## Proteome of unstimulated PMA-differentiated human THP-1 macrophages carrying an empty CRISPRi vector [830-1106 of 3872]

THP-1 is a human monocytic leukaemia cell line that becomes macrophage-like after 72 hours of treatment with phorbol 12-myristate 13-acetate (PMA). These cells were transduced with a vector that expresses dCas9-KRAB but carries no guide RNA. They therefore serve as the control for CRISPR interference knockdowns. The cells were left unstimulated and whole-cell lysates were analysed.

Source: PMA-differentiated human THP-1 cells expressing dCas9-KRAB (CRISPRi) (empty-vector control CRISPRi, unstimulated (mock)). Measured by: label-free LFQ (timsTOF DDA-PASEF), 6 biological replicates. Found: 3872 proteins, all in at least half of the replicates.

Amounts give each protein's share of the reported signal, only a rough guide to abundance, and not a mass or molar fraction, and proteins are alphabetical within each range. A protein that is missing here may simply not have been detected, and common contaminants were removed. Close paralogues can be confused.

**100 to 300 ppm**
- ABCB1
- ACIN1
- ACOX3
- ACSL3
- ACTR1A
- ADAR
- ADGRE5
- ADK
- ADPGK
- ADSS2
- AGPAT5
- AGPS
- AIMP2
- AKR1B1
- AKR7A2
- ALDH9A1
- ANP32E
- AP1B1
- APBB1IP
- APEX1
- API5
- APMAP
- APOBR
- ARHGEF2
- ARPC1A
- ASAH1
- ATL3
- ATP2B1
- ATP2B4
- ATP5F1EP2/ATP5F1E
- ATP5MK
- BCAS2
- BCLAF1
- BROX
- BTF3
- BUB3
- CACTIN
- CAMK2D
- CAND1
- CBR1
- CCAR1
- CHMP5
- CHP1
- CIRBP
- CMAS
- CMPK1
- CNDP2
- CNN2
- COL4A1
- COPA
- CORO1B
- COX7A2
- COX7C
- CPNE1
- CRTAP
- CSDE1
- CTNNBL1
- CTSA
- CTSC
- CTSG
- CYB5B
- CYFIP1
- DARS1
- DBN1
- DBNL
- DDB1
- DDX39A
- DEGS1
- DHCR24
- DKC1
- DLAT
- DNPH1
- DOCK8
- DPYSL4
- DSTN
- DYNC1H1
- ECI1
- EDEM3
- EFTUD2
- EHD4
- EIF1
- EIF1AX
- EIF3G
- EIF3I
- EIF3L
- EIF4G1
- ELOB
- EMC1
- ERGIC3
- ERMP1
- ERO1A
- ESYT2
- ETF1
- EVI2B
- EWSR1
- FAF2
- FDPS
- FIS1
- G3BP2
- GALNT2
- GARS1
- GBA1
- GDF15
- GDI1
- GNPDA1
- GPC4
- GRB2
- GRHPR
- GRN
- GTF2I
- H1-10
- HDLBP
- HECTD1
- HEXB
- HK1
- HMGB3
- HMGCS1
- HNRNPUL1
- HNRNPUL2
- HSD17B11
- IARS1
- IDH3A
- ILK
- IMPDH2
- IPO7
- ITGAV
- ITGB6
- ITGB7
- IVD
- KARS1
- KCNAB2
- KIF5B
- KPNA3
- KTN1
- LACTB
- LACTB2
- LAMTOR2
- LAMTOR5
- LARS1
- LAT2
- LBR
- LMAN1
- LSM3
- MAGT1
- MAP10
- MAP1S
- MAPK1
- MCCC2
- MCM6
- MCTS1
- MOGS
- MTA2
- MTHFD1
- MVP
- MYO1E
- NAGA
- NAPA
- NAPRT
- NAXE
- NCBP1
- NCLN
- NCSTN
- NDUFA8
- NDUFS1
- NDUFS3
- NDUFS8
- NEDD8
- NFS1
- NHP2
- NIFK
- NIPSNAP3A
- NME3
- NOLC1
- NOP10
- NQO1
- NRAS
- NT5E
- NUCB2
- NUDC
- NUP98
- NUTF2
- OGDH
- OTUB1
- P3H1
- PDCD6IP
- PDHA1
- PFDN2
- PGAM5
- PGLS
- PHGDH
- PINLYP
- PLOD1
- PMPCB
- POR
- PPA1
- PPP2R2A
- PRPF40A
- PRPF8
- PSMD13
- PSMD7
- PYCARD
- PYCR2
- PYGL
- QPRT
- RAB13
- RAB18
- RAB21
- RAB35
- RAC1/RAC3
- RAD23B
- RANBP1
- RANGAP1
- RARS1
- RBM25
- RCC2
- RIDA
- RO60
- RPL36A
- RPL7L1
- RPS15
- RSL1D1
- RTCB
- SACM1L
- SAFB
- SAMHD1
- SAP18
- SARS1
- SCCPDH
- SDF2L1
- SEC61A1
- SEC63
- SEPTIN11
- SF3A3
- SF3B4
- SF3B5
- SF3B6
- SH3KBP1
- SLC1A5
- SLC25A1
- SMC1A
- SNRNP70
- SNX3
- SRRT
- SRSF11
- STK10
- STMN1
- SUCLG2
- SUMF2
- TAP1
- TAP2
- TARS1
- TCIRG1
- TFRC
- THRAP3
- TM9SF2
- TMCO1
- TMED5
- TMX3
- TOMM6
- TPR
- TRMT10C
- TSFM
- TXNRD1
- UAP1
- UBE2D2/UBE2D3
- UBE2M
- UFC1
- UFM1
- UGP2
- USO1
- UTP20
- VKORC1
- VPS29
- VPS35
- VTA1
- WDR5
- XPO1